Proteome of vegetatively growing Saccharomycopsis capsularis wild-type cells (rows 1–246 of 493)

Wild-type Saccharomycopsis capsularis cells were grown vegetatively on rich YPD agar for three days, scraped from the plates, and digested for label-free LC-MS/MS, with abundance estimated from spectral counts. Saccharomycopsis yeasts use an unusual nuclear genetic code in which CUG codons are read as serine rather than leucine, by a tRNA-Ser carrying the CAG anticodon. Most species also keep a tRNA-Leu gene with the same anticodon, and this study asked whether it contributes to translation.

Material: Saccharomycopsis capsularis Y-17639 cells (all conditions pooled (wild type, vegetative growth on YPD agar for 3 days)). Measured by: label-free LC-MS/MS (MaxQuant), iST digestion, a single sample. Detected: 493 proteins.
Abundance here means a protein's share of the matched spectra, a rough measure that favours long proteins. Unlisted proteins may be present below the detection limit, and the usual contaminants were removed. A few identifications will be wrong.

phosphopyruvate hydratase (DASC09_020680) [A0AAV5QIS0]: 2.8%; Phosphoglycerate kinase (DASC09_031200) [A0AAV5QN90]: 2.6%; Actin (act1) [Q9P3W8]: 2.1%; Glyceraldehyde-3-phosphate dehydrogenase (DASC09_001690) [A0AAV5QDP2]: 1.7%; ATP synthase subunit beta (DASC09_041120) [A0AAV5QQN3]: 1.7%; Hsp70 family ATPase (DASC09_040250) [A0AAV5QP65]: 1.5%; Hsp70 family chaperone (DASC09_012550) [A0AAV5QHI8]: 1.4%; Chaperone ATPase (DASC09_038760) [A0AAV5QPB2]: 1.4%; Translation elongation factor 1-alpha (A9QGY8): 1.4%; ATP synthase subunit alpha (DASC09_000490) [A0AAV5QDC8]: 1.4%; Ubiquitin-ribosomal 40S subunit protein S31 fusion protein (DASC09_025600) [A0AAV5QL33]: 1.3%; Plasma membrane ATPase (DASC09_048750) [A0AAV5QTI6]: 1.2%; phosphoglycerate mutase (2,3-diphosphoglycerate-dependent) (DASC09_027150) [A0AAV5QM16]: 1.1%; Translation elongation factor EF-3 (DASC09_002270) [A0AAV5QDZ7]: 0.99%; Small ribosomal subunit protein uS2 (RPS0) [A0AAV5QVG1]: 0.97%; Elongation factor 2 (DASC09_040460) [A0AAV5QQ82]: 0.95%; Fructose-bisphosphate aldolase (DASC09_045880) [A0AAV5QQR6]: 0.88%; Pyruvate carboxylase (DASC09_051060) [A0AAV5QSU1]: 0.82%; Malate synthase (DASC09_033180) [A0AAV5QMI8]: 0.82%; Citrate synthase (DASC09_048470) [A0AAV5QSZ0]: 0.79%; 14-3-3 family protein (DASC09_063320) [A0AAV5QVW4]: 0.78%; Hsp90 family chaperone (DASC09_009120) [A0AAV5QG49]: 0.72%; Triosephosphate isomerase (DASC09_015520) [A0AAV5QHG6]: 0.68%; AAA family ATPase (DASC09_051780) [A0AAV5QSQ0]: 0.63%; Aconitate hydratase, mitochondrial (DASC09_030410) [A0AAV5QMB7]: 0.63%; Inorganic pyrophosphatase (DASC09_063420) [A0AAV5QVN7]: 0.59%; Succinate--CoA ligase (DASC09_016000) [A0AAV5QIG4]: 0.58%; Elongation factor 1-alpha (DASC09_009800) [A0AAV5QFD5]: 0.58%; Isocitrate lyase (DASC09_003340) [A0AAV5QE71]: 0.58%; Succinate dehydrogenase [ubiquinone] flavoprotein subunit, mitochondrial (DASC09_063460) [A0AAV5QX09]: 0.56%.
ADP/ATP translocase (DASC09_022960) [A0AAV5QJW1]: 0.56%; V-type proton ATPase catalytic subunit A (DASC09_012880) [A0AAV5QGJ1]: 0.56%; non-chaperonin molecular chaperone ATPase (DASC09_016830) [A0AAV5QHV0]: 0.54%; Vacuolar proton pump subunit B (DASC09_032800) [A0AAV5QN39]: 0.54%; Rab GDP dissociation inhibitor (DASC09_040620) [A0AAV5QQ44]: 0.52%; Adenosylhomocysteinase (DASC09_007320) [A0AAV5QFK5]: 0.52%; Acetyl-CoA hydrolase (DASC09_051350) [A0AAV5QSB4]: 0.51%; Malate dehydrogenase (DASC09_047050) [A0AAV5QS28]: 0.51%; 2-oxoglutarate dehydrogenase, mitochondrial (DASC09_060480) [A0AAV5QVJ2]: 0.51%; serine--tRNA ligase (DASC09_045240) [A0AAV5QRX1]: 0.5%; 6-phosphogluconate dehydrogenase, decarboxylating (DASC09_037920) [A0AAV5QPG0]: 0.5%; Isocitrate dehydrogenase (DASC09_058140) [A0AAV5QV52]: 0.48%; Lipid-binding protein (DASC09_013650) [A0AAV5QI27]: 0.48%; Mlc1 protein (DASC09_010830) [A0AAV5QG77]: 0.46%; 40S ribosomal protein S12 (DASC09_016530) [A0AAV5QHS4]: 0.46%; UTP--glucose-1-phosphate uridylyltransferase (DASC09_060970) [A0AAV5QXC7]: 0.44%; Endoplasmic reticulum chaperone BIP (DASC09_044940) [A0AAV5QRU0]: 0.44%; Hsp70 family ATPase (DASC09_040160) [A0AAV5QQ49]: 0.43%; Tubulin beta chain (Q9HGV8): 0.43%; Isocitrate dehydrogenase (DASC09_009100) [A0AAV5QGK1]: 0.43%; Ribosomal 40S subunit protein S17B (DASC09_033100) [A0AAV5QN69]: 0.42%; Adenylate kinase (ADK1) [A0AAV5QXF8]: 0.42%; Ribosomal 40S subunit protein S5 (DASC09_014250) [A0AAV5QI87]: 0.42%; Pyruvate kinase (DASC09_000290) [A0AAV5QDD5]: 0.39%; ADP-ribosylation factor (DASC09_007570) [A0AAV5QFB2]: 0.38%; Pyruvate dehydrogenase E1 component subunit alpha (DASC09_014810) [A0AAV5QHQ6]: 0.36%; Chaperone ATPase (DASC09_013090) [A0AAV5QGY0]: 0.36%; Lysine--tRNA ligase (DASC09_045030) [A0AAV5QQV0]: 0.36%; 5-methyltetrahydropteroyltriglutamate--homocysteine S-methyltransferase (DASC09_046730) [A0AAV5QT74]: 0.36%; Glycerol-3-phosphate dehydrogenase (DASC09_049870) [A0AAV5QS06]: 0.36%.
Histone H2B (DASC09_058670) [A0AAV5QUR4]: 0.35%; Succinate--CoA ligase (DASC09_052170) [A0AAV5QTI8]: 0.35%; Fructose-1,6-bisphosphatase (DASC09_026100) [A0AAV5QLR1]: 0.35%; L2 (DASC09_023710) [A0AAV5QK44]: 0.34%; Small ribosomal subunit protein eS1 (RPS1) [A0AAV5QIK4]: 0.34%; Glucose-6-phosphate isomerase (DASC09_046100) [A0AAV5QQR8]: 0.34%; Carbamoyl phosphate synthase arginine-specific large chain (DASC09_018130) [A0AAV5QI21]: 0.34%; Aldehyde dehydrogenase 5, mitochondrial (DASC09_036440) [A0AAV5QNR9]: 0.34%; GTP-binding nuclear protein (DASC09_001290) [A0AAV5QEN7]: 0.34%; RNA helicase (DASC09_051040) [A0AAV5QSS6]: 0.34%; 60S acidic ribosomal protein P0 (DASC09_061210) [A0AAV5QWH3]: 0.31%; RNA helicase (DASC09_000610) [A0AAV5QD93]: 0.31%; Ribosomal 40S subunit protein S18A (DASC09_021080) [A0AAV5QKU0]: 0.29%; 26S proteasome regulatory subunit 6A (DASC09_052740) [A0AAV5QTW8]: 0.29%; Ribosomal 60S subunit protein L2B (DASC09_063810) [A0AAV5QVW7]: 0.29%; Dihydrolipoyl dehydrogenase (DASC09_015950) [A0AAV5QH61]: 0.29%; Small ribosomal subunit protein uS3 (DASC09_042380) [A0AAV5QRY9]: 0.29%; dihydrolipoyllysine-residue succinyltransferase (DASC09_058470) [A0AAV5QUA5]: 0.29%; Peptidyl-prolyl cis-trans isomerase (DASC09_021490) [A0AAV5QJB2]: 0.28%; Carboxypeptidase (DASC09_019470) [A0AAV5QJ30]: 0.28%; 40S ribosomal protein S4 (DASC09_021130) [A0AAV5QIW6]: 0.28%; Serine/threonine-protein phosphatase (DASC09_003850) [A0AAV5QF20]: 0.28%; Phosphoenolpyruvate carboxykinase (ATP) (DASC09_025290) [A0AAV5QL92]: 0.28%; Fatty acid synthase subunit beta (DASC09_062620) [A0AAV5QXV4]: 0.28%; Ribosomal 60S subunit protein L11B (DASC09_010790) [A0AAV5QGG4]: 0.27%; Acetyl-CoA carboxylase (DASC09_011690) [A0AAV5QGQ6]: 0.27%; S1-like domain-containing protein (DASC09_044650) [A0AAV5QRG9]: 0.25%; ATP synthase subunit d, mitochondrial (DASC09_022570) [A0AAV5QJF3]: 0.25%; Cytochrome c oxidase subunit 6, mitochondrial (DASC09_018970) [A0AAV5QIE4]: 0.25%; Proteasome core particle subunit alpha 5 (DASC09_014000) [A0AAV5QGL2]: 0.25%.
Phospho-2-dehydro-3-deoxyheptonate aldolase (DASC09_006180) [A0AAV5QEW4]: 0.25%; Isoleucine--tRNA ligase, cytoplasmic (DASC09_033390) [A0AAV5QNI8]: 0.25%; Fimbrin (DASC09_036160) [A0AAV5QNU2]: 0.24%; Clathrin heavy chain (DASC09_028670) [A0AAV5QLW8]: 0.24%; CCT-beta (DASC09_006810) [A0AAV5QFC1]: 0.24%; Aldehyde dehydrogenase 5, mitochondrial (DASC09_041190) [A0AAV5QQU9]: 0.24%; Small ribosomal subunit protein RACK1 (DASC09_035280) [A0AAV5QN41]: 0.24%; Bifunctional phosphoribosylaminoimidazolecarboxamide formyltransferase/IMP cyclohydrolase (DASC09_018750) [A0AAV5QJJ6]: 0.24%; Ribosomal 60S subunit protein L7A (DASC09_000330) [A0AAV5QD89]: 0.24%; fumarate hydratase (DASC09_044990) [A0AAV5QR16]: 0.23%; Small COPII coat GTPase SAR1 (DASC09_042780) [A0AAV5QQ84]: 0.23%; Polyadenylate-binding protein (DASC09_002680) [A0AAV5QDP0]: 0.23%; Histone H4 (DASC09_001560) [A0AAV5QDU9]: 0.23%; GTP-binding protein RHO1 (DASC09_037070) [A0AAV5QPD0]: 0.23%; RP21 (DASC09_045360) [A0AAV5QR40]: 0.23%; Actin (DASC09_057600) [A0AAV5QV75]: 0.23%; Nucleolar protein 56 (DASC09_020880) [A0AAV5QJ14]: 0.23%; Acetyl-coenzyme A synthetase (DASC09_024030) [A0AAV5QJX0]: 0.23%; Vacuolar protein sorting-associated protein 1 (DASC09_013730) [A0AAV5QIS5]: 0.23%; Superoxide dismutase (DASC09_019920) [A0AAV5QJ74]: 0.21%; Heat shock protein 70 (DASC09_056250) [A0AAV5QUU3]: 0.21%; NADH-ubiquinone oxidoreductase 78 kDa subunit, mitochondrial (DASC09_024410) [A0AAV5QKI3]: 0.21%; NADH:ubiquinone oxidoreductase 30kDa subunit domain-containing protein (DASC09_026890) [A0AAV5QKX6]: 0.21%; homocitrate synthase (DASC09_000470) [A0AAV5QDG0]: 0.21%; Fatty acid synthase subunit alpha (DASC09_027220) [A0AAV5QKT0]: 0.21%; L8 (DASC09_048840) [A0AAV5QSU0]: 0.21%; Phospho-2-dehydro-3-deoxyheptonate aldolase (DASC09_002700) [A0AAV5QEU8]: 0.21%; Prohibitin (DASC09_041510) [A0AAV5QQI2]: 0.21%; Bifunctional hydroxyacyl-CoA dehydrogenase/enoyl-CoA hydratase (DASC09_022300) [A0AAV5QK79]: 0.2%; Ribosomal 40S subunit protein S28B (DASC09_003420) [A0AAV5QEH0]: 0.2%.
Mir1 protein (DASC09_008540) [A0AAV5QFU0]: 0.2%; quinol--cytochrome-c reductase (DASC09_011770) [A0AAV5QGE0]: 0.2%; Ribosomal 60S subunit protein L10 (DASC09_018710) [A0AAV5QIV4]: 0.2%; 60S ribosomal protein L20 (DASC09_049440) [A0AAV5QSZ6]: 0.2%; Proteasome core particle subunit beta 6 (DASC09_023450) [A0AAV5QJ92]: 0.2%; alcohol dehydrogenase (DASC09_031580) [A0AAV5QNU6]: 0.2%; Obg-like ATPase 1 (OLA1) [A0AAV5QVN8]: 0.2%; Cytochrome c isoform 1 (DASC09_016170) [A0AAV5QI83]: 0.2%; Nucleoside diphosphate kinase (DASC09_031640) [A0AAV5QMH7]: 0.2%; Aldehyde dehydrogenase (NAD(P)(+)) (DASC09_052760) [A0AAV5QTT3]: 0.2%; Acetyl-coenzyme A synthetase (DASC09_062050) [A0AAV5QWG8]: 0.2%; Aminopeptidase (DASC09_049120) [A0AAV5QRS4]: 0.2%; Rab family GTPase (DASC09_009890) [A0AAV5QG78]: 0.2%; ATP-dependent RNA helicase eIF4A (DASC09_040810) [A0AAV5QQD3]: 0.19%; Actin-related protein 3 (DASC09_028270) [A0AAV5QL51]: 0.19%; CCT-theta (DASC09_011280) [A0AAV5QGB9]: 0.19%; Rab family GTPase (DASC09_030390) [A0AAV5QMN9]: 0.19%; Hsp10 protein (DASC09_005420) [A0AAV5QEZ1]: 0.19%; Adenylosuccinate lyase (DASC09_011580) [A0AAV5QGE6]: 0.19%; Ribosomal 40S subunit protein S16B (DASC09_007030) [A0AAV5QEW7]: 0.19%; Prohibitin (DASC09_060330) [A0AAV5QVF0]: 0.19%; Ribosomal 40S subunit protein S14A (DASC09_018370) [A0AAV5QI88]: 0.19%; 26S proteasome regulatory subunit 4 homolog (DASC09_026960) [A0AAV5QLB6]: 0.19%; Serine hydroxymethyltransferase (DASC09_043300) [A0AAV5QR33]: 0.19%; Isoleucine biosynthesis protein (DASC09_056470) [A0AAV5QW21]: 0.19%; Ribosomal protein L15 (DASC09_018760) [A0AAV5QIP2]: 0.19%; Glycerol-3-phosphate dehydrogenase (DASC09_022750) [A0AAV5QKB5]: 0.19%; ATP synthase subunit gamma (DASC09_009520) [A0AAV5QFV2]: 0.17%; Rab family GTPase (DASC09_058000) [A0AAV5QVB4]: 0.17%; Histone H2A (DASC09_032250) [A0AAV5QVS3]: 0.17%.
proline--tRNA ligase (DASC09_036560) [A0AAV5QP41]: 0.17%; NADH dehydrogenase [ubiquinone] flavoprotein 1, mitochondrial (DASC09_044290) [A0AAV5QQS4]: 0.17%; Elongation factor Tu (DASC09_044980) [A0AAV5QQH5]: 0.17%; 2-oxoglutarate reductase (DASC09_017610) [A0AAV5QID5]: 0.17%; L15 (DASC09_050750) [A0AAV5QS56]: 0.17%; phosphoglucomutase (alpha-D-glucose-1,6-bisphosphate-dependent) (DASC09_050740) [A0AAV5QSN5]: 0.17%; Pyrimidine-specific carbamoyl phosphate synthase-aspartate carbamoyl transferase (DASC09_030610) [A0AAV5QM84]: 0.17%; Proteasome core particle subunit alpha 2 (DASC09_019060) [A0AAV5QIS3]: 0.17%; Mannose-1-phosphate guanyltransferase (DASC09_063360) [A0AAV5QVR3]: 0.17%; 40S ribosomal protein S24 (DASC09_046640) [A0AAV5QRH9]: 0.17%; Succinate dehydrogenase [ubiquinone] iron-sulfur subunit, mitochondrial (DASC09_049150) [A0AAV5QSM2]: 0.17%; proteasome endopeptidase complex (DASC09_011550) [A0AAV5QHI2]: 0.17%; GMP synthase [glutamine-hydrolyzing] (DASC09_029500) [A0AAV5QM50]: 0.16%; Lon protease homolog, mitochondrial (PIM1) [A0AAV5QSQ4]: 0.16%; Phosphotransferase (DASC09_012070) [A0AAV5QGH3]: 0.16%; Small ribosomal subunit protein uS10 (DASC09_022180) [A0AAV5QJ76]: 0.16%; Alanine--tRNA ligase (ALA1) [A0AAV5QUI2]: 0.16%; 40S ribosomal protein S26 (DASC09_053780) [A0AAV5QVB5]: 0.16%; H(+)-transporting V1 sector ATPase subunit E (DASC09_051270) [A0AAV5QTA6]: 0.16%; D-arabinitol 2-dehydrogenase [ribulose-forming] (DASC09_033790) [A0AAV5QMT1]: 0.16%; aspartate--tRNA ligase (DASC09_031610) [A0AAV5QMP2]: 0.16%; glutamine--fructose-6-phosphate transaminase (isomerizing) (DASC09_026500) [A0AAV5QLC1]: 0.16%; Alpha-mannosidase (DASC09_052720) [A0AAV5QSU6]: 0.15%; ATP-binding cassette family ATPase (DASC09_045850) [A0AAV5QRS6]: 0.15%; 40S ribosomal protein S6 (DASC09_037600) [A0AAV5QPE7]: 0.15%; 60S ribosomal protein L13 (DASC09_007020) [A0AAV5QFH7]: 0.15%; Metallodipeptidase (DASC09_003940) [A0AAV5QEC6]: 0.15%; Ketol-acid reductoisomerase, mitochondrial (DASC09_019000) [A0AAV5QJB1]: 0.15%; glycine--tRNA ligase (DASC09_035270) [A0AAV5QNU7]: 0.15%; 26S proteasome regulatory subunit 7 homolog (DASC09_010910) [A0AAV5QGN8]: 0.15%.
Ssz1 protein (DASC09_049550) [A0AAV5QRT9]: 0.15%; Porin (DASC09_000680) [A0AAV5QEX3]: 0.15%; Cytochrome b5 heme-binding domain-containing protein (DASC09_019040) [A0AAV5QIX3]: 0.15%; Acyl carrier protein (DASC09_052900) [A0AAV5QTN9]: 0.15%; Sphingolipid long chain base-responsive protein PIL1 (DASC09_023700) [A0AAV5QL15]: 0.15%; Proteasome core particle subunit alpha 6 (DASC09_039890) [A0AAV5QPP7]: 0.15%; ATP-dependent 6-phosphofructokinase (DASC09_037790) [A0AAV5QP62]: 0.15%; Ribosomal 40S subunit protein S10A (DASC09_055750) [A0AAV5QUM2]: 0.15%; Septin (DASC09_051710) [A0AAV5QTF7]: 0.15%; Ubiquinol--cytochrome-c reductase subunit (DASC09_014160) [A0AAV5QHD9]: 0.13%; Oxysterol-binding protein related protein (DASC09_015430) [A0AAV5QH88]: 0.13%; Ribosomal 60S subunit protein L27A (DASC09_023840) [A0AAV5QKB6]: 0.13%; 40S ribosomal protein S8 (DASC09_035480) [A0AAV5QPY6]: 0.13%; Trehalose-6-phosphate synthase (DASC09_042690) [A0AAV5QR85]: 0.13%; Eukaryotic translation initiation factor 5A (DASC09_046330) [A0AAV5QQV7]: 0.13%; Phenylalanine--tRNA ligase beta subunit (DASC09_018650) [A0AAV5QHX1]: 0.13%; Ribosomal 60S subunit protein L16A (DASC09_026570) [A0AAV5QLA8]: 0.13%; Cysteine desulfurase, mitochondrial (DASC09_043380) [A0AAV5QQF2]: 0.13%; ATP-dependent 6-phosphofructokinase (DASC09_060710) [A0AAV5QVX4]: 0.13%; Arp2/3 complex 34 kDa subunit (DASC09_014100) [A0AAV5QI73]: 0.13%; protein-serine/threonine phosphatase (DASC09_034990) [A0AAV5QN60]: 0.13%; 60S ribosomal protein L8 (DASC09_023730) [A0AAV5QJU0]: 0.13%; COPII subunit (DASC09_005790) [A0AAV5QFY2]: 0.13%; Small ribosomal subunit protein uS5 (DASC09_004760) [A0AAV5QEY5]: 0.13%; Oxysterol-binding protein related protein (DASC09_052910) [A0AAV5QTU9]: 0.12%; 26S proteasome regulatory subunit 8 homolog (DASC09_032430) [A0AAV5QMB4]: 0.12%; 4Fe-4S ferredoxin-type domain-containing protein (DASC09_036420) [A0AAV5QP03]: 0.12%; Actin-related protein 2 (DASC09_033370) [A0AAV5QMI6]: 0.12%; Calmodulin (DASC09_054460) [A0AAV5QUC5]: 0.12%; ATP synthase subunit 4 (DASC09_008300) [A0AAV5QEX5]: 0.12%.
DNA-directed RNA polymerase subunit (I7AW10): 0.12%; Valine--tRNA ligase, mitochondrial (DASC09_010410) [A0AAV5QGC9]: 0.12%; Phosphatidylinositol/phosphatidylcholine transfer protein (DASC09_051690) [A0AAV5QTL2]: 0.12%; Ras-related protein SEC4 (DASC09_018550) [A0AAV5QJ68]: 0.12%; Proteasome core particle subunit alpha 4 (DASC09_019800) [A0AAV5QJV1]: 0.12%; Mitochondrial import inner membrane translocase subunit (DASC09_045290) [A0AAV5QR44]: 0.12%; Ribosomal 40S subunit protein S22A (DASC09_018380) [A0AAV5QK37]: 0.12%; 40S ribosomal protein S7 (DASC09_026340) [A0AAV5QLI3]: 0.12%; Ribosomal protein L19 (DASC09_034210) [A0AAV5QN92]: 0.12%; Sterol 24-C-methyltransferase (DASC09_052710) [A0AAV5QTA8]: 0.12%; Monothiol glutaredoxin (DASC09_064200) [A0AAV5QX73]: 0.12%; Malate dehydrogenase (DASC09_022370) [A0AAV5QK26]: 0.12%; Abp1 protein (DASC09_014900) [A0AAV5QGV5]: 0.12%; Proteasome regulatory particle base subunit (DASC09_044850) [A0AAV5QS84]: 0.11%; Translation initiation factor eIF1 (DASC09_053930) [A0AAV5QVD0]: 0.11%; M-AAA protease subunit (DASC09_030380) [A0AAV5QNH4]: 0.11%; RP41 (DASC09_014330) [A0AAV5QIY5]: 0.11%; T-complex protein 1 subunit alpha (DASC09_004900) [A0AAV5QFC7]: 0.11%; Dipeptidyl peptidase 3 (DASC09_004660) [A0AAV5QEH5]: 0.11%; Pentafunctional AROM polypeptide (DASC09_047580) [A0AAV5QRL4]: 0.11%; NAD-specific glutamate dehydrogenase (DASC09_004470) [A0AAV5QET8]: 0.11%; Cystathionine beta-synthase (DASC09_020820) [A0AAV5QJG8]: 0.11%; Phosphotransferase (DASC09_051840) [A0AAV5QTM5]: 0.11%; NAD-dependent epimerase/dehydratase domain-containing protein (DASC09_016780) [A0AAV5QHM2]: 0.11%; Dolichol-phosphate mannosyltransferase subunit 1 (DASC09_040440) [A0AAV5QQM7]: 0.11%; Translation termination factor eRF1 (DASC09_043100) [A0AAV5QPW8]: 0.11%; Clathrin light chain (DASC09_015600) [A0AAV5QIM8]: 0.11%; thioredoxin-dependent peroxiredoxin (DASC09_050550) [A0AAV5QU28]: 0.11%; Glycogen [starch] synthase (DASC09_047170) [A0AAV5QR77]: 0.11%; Ribosomal 60S subunit protein L42B (DASC09_056540) [A0AAV5QVU4]: 0.11%.
High-mobility group nucleosome-binding protein (DASC09_008580) [A0AAV5QFM2]: 0.11%; Isocitrate dehydrogenase (DASC09_003080) [A0AAV5QFL7]: 0.11%; Rho family GTPase (DASC09_042400) [A0AAV5QQU8]: 0.11%; Ribosomal protein (DASC09_042810) [A0AAV5QQF4]: 0.11%; Cofilin (DASC09_048600) [A0AAV5QTG9]: 0.11%; Svf1 protein (DASC09_008670) [A0AAV5QG00]: 0.11%.

Glycolytic enzymes such as enolase, phosphoglycerate kinase, GAPDH and aldolase lead the list, along with actin, elongation factors, Hsp70 chaperones and ATP synthase subunits. The glyoxylate-cycle enzymes malate synthase and isocitrate lyase also rank high, alongside TCA-cycle enzymes, which suggests that cells on three-day plates were using non-fermentable carbon as well as glucose. Gene identifiers and names are annotated to Saccharomycopsis crataegensis, so they refer to homologs in that species.